Danio rerio rdh1 (Retinol dehydrogenase 1)

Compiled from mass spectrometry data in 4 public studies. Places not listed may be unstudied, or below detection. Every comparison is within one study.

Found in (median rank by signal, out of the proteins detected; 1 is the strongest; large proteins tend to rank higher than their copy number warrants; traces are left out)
liver  no. 310 of 3000 (2 studies, 270 to 340)
gastrointestinal tract  no. 1200 of 1700 (1 study)
larva  no. 3100 of 6000 (1 study)